Tnfrsf21 Tumor necrosis factor receptor superfamily member 21 in Mus musculus

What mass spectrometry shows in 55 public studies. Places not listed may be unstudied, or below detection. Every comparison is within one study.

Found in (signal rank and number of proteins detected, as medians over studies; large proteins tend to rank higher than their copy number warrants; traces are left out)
* cerebrospinal fluid  rank 260 of 1100 (7 studies, 180 to 490)
* fetal liver HSPCs  rank 1500 of 3800 (1 study)
* blood plasma  rank 1300 of 2400 (1 study)
* blood myeloid cells  rank 2100 of 6000 (1 study)
* thalamus  rank 3100 of 8800 (1 study)
* cortex  rank 2800 of 6700 (1 study)
* hippocampus  rank 3200 of 6100 (8 studies, middle half 3000 to 3500)
* mast cells  rank 3400 of 6600 (1 study)
* cerebral cortex  rank 3400 of 6600 (3 studies, 3000 to 3500)
* pancreatic cancer cells  rank 3600 of 7100 (1 study)
* hypothalamus  rank 3800 of 7100 (3 studies, 3700 to 4400)
* striatum  rank 4200 of 8300 (2 studies, 3700 to 4700)
* cortical neurons  rank 4500 of 8600 (1 study)
* brain  rank 4300 of 6900 (11 studies, middle half 3800 to 4700)
* hippocampal neurons  rank 4500 of 7300 (2 studies, 4300 to 4700)
* prefrontal cortex  rank 4200 of 6300 (2 studies, 4200 to 4300)
* kidney  rank 5700 of 11000 (1 study)
* spinal cord  rank 4800 of 6900 (1 study)
* primary neurons  rank 6300 of 9200 (1 study)

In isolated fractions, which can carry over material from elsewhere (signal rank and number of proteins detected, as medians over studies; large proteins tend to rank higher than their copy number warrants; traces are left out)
* hippocampus, synaptosomes  rank 1300 of 8100 (1 study)
* cerebral cortex, synaptosomes  rank 1600 of 8100 (1 study)

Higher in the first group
* 6-AN/Cys@ZIF-8 (24 h) vs untreated [mouse Hepa1-6 hepatoma cells]: 1.5x (n=4)
* IgE and IL-4 vs untreated [cultured primary mouse mast cells]: 1.6x (n=4)
* spared nerve injury vs sham surgery, 7 days after [sciatic nerve of 12-week-old male mice]: quantified only in male 12w SNI d7 (n=6)

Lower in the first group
* A30P alpha-synuclein transgenic vs wild type, at 18 months of age [cerebrospinal fluid of mice]: 1.6x (n=6)
* 18 months vs 3 months of age, A30P transgenic [cerebrospinal fluid of mice]: 1.9x (n=6)
* oxaliplatin (50 uM, 48 h) vs vehicle [cultured dorsal root ganglion explants of adult wild-type mice]: 1.7x (n=4)
* BB94 vs DMSO [conditioned medium of cultured pancreatic cancer cells derived from KPCP mouse tumors]: 2.2x (n=3)

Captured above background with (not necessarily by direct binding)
* anti-IgLON5 antibody-induced IgLON5 cluster proximity labeling vs control IgG labeling [primary hippocampal neurons from wild-type neonatal mice cultured to DIV12, biotinylated by antibody-guided proximity labeling]: 4x (n=4)

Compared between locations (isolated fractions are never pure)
* kidney vs brain [Mus musculus]: 1.3x lower (n=2)

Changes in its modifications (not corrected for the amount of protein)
* S541 phosphorylation (Q9EPU5): 4OHT induction of cRAF-ErT2 (2 h) vs non-induced, both with DMSO [Erk1-knockout, Erk2-null mouse embryonic stem cells expressing analogue-sensitive Erk2 Q103A and inducible cRAF-ErT2]: 3.5x higher (n=3)
* S541 phosphorylation (Q9EPU5): high KCl (56 mM, 5 min) vs low KCl (5.6 mM, 5 min) [cultured hippocampal neurons from mouse embryos (DIV21)]: 1.4x higher (n=4)
* S541 phosphorylation (Q9EPU5): pilocarpine-induced status epilepticus vs mock treatment, both 24 h after, diazepam given to both [hippocampus of adult male C57BL/6N mice]: 1.5x higher (n=4)
* Y452 phosphotyrosine (Q9EPU5): Fgfr2 lacking exon 18 vs full-length Fgfr2 [mouse NMuMG mammary epithelial cells stably expressing the indicated construct]: 4.5x lower (n=3)
* Y460 phosphotyrosine (Q9EPU5): Fgfr2 lacking exon 18 vs full-length Fgfr2 [mouse NMuMG mammary epithelial cells stably expressing the indicated construct]: 2.7x lower (n=3)